DDX25 ATP-dependent RNA helicase DDX25 in Homo sapiens

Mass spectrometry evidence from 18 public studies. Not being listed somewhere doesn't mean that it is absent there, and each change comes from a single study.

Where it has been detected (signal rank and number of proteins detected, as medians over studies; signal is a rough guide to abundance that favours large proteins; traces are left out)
  enteroids: #1300 of 6300 (1 study)
  testis: #2100 of 5700 (1 study)
  appendix: #1300 of 2000 (1 study)
  HT-29 cells: #3900 of 7500 (1 study)
  induced pluripotent stem cells: #4700 of 8000 (1 study)
  embryonic stem cells: #5800 of 9000 (1 study)
  foreskin fibroblasts: #5900 of 8800 (1 study)
  D283 Med cells: #6200 of 9600 (1 study)
  embryoid bodies: #6300 of 9500 (1 study)
  Merkel cell carcinoma xenograft tumor (Homo sapiens with Mus musculus): #7100 of 11000 (1 study)

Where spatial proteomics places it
  cytosol: iNeurons

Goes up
  day 10 of neuronal differentiation vs undifferentiated iPSCs, in human KOLF2.1J iPSCs differentiated into neurons in culture: 1.8x (n=5)
  day 14 of neuronal differentiation vs undifferentiated iPSCs, in human KOLF2.1J iPSCs differentiated into neurons in culture: 1.9x (n=5)
  cisplatin-resistant vs cisplatin-sensitive, in human MDA-MB-231 triple-negative breast cancer cells: 1.5x (n=3)

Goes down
  embryoid body differentiation vs undifferentiated stem cells, in embryoid bodies differentiated from human HS980 embryonic stem cells vs human HS980 embryonic stem cells: 1.3x (n=3)
  orthochromatic stage vs polychromatophilic stage, in FACS-sorted erythroid cells from in vitro differentiation of human CD34+ hematopoietic stem and progenitor cells: 1.5x (n=4)
  day 1 vs day 0 of neuronal differentiation, in H9 human embryonic stem cells differentiating into induced neurons by NGN2 induction: 1.4x (n=2)
  day 2 vs day 0 of neuronal differentiation, in H9 human embryonic stem cells differentiating into induced neurons by NGN2 induction: 2.8x (n=2)
  day 4 vs day 0 of neuronal differentiation, in H9 human embryonic stem cells differentiating into induced neurons by NGN2 induction: 2.9x (n=2)
  day 6 vs day 0 of neuronal differentiation, in H9 human embryonic stem cells differentiating into induced neurons by NGN2 induction: 2.1x (n=2)
  iPSC-derived endothelial cells (day 21) vs undifferentiated iPSCs, in human iPSC-derived endothelial cells vs human induced pluripotent stem cells: quantified only in iPSC (n=3)
  day 17 of differentiation vs day 0, in human induced pluripotent stem cells differentiated into keratinocytes in culture: quantified only in Day 0 (n=5)
  day 3 of neuronal differentiation vs undifferentiated iPSCs, in human KOLF2.1J iPSCs differentiated into neurons in culture: quantified only in day 0 (n=5)
  H1N1 (MOI 5, 5 days) vs mock infection, in human iPSC-derived (KOLF2.1J) neurons differentiated for 21 days: 1.5x (n=3)
  doxycycline-induced CDS2 knockout vs DMSO vehicle, in human OMM2.5 uveal melanoma cells expressing Cas9 with a doxycycline-inducible CDS2 sgRNA: 1.4x (n=3)
  4 days vs 0 min of differentiation, in human pluripotent stem cells differentiating into cerebral organoids: 1.6x (n=4)
  8 days vs 0 min of differentiation, in human pluripotent stem cells differentiating into cerebral organoids: 1.8x (n=4)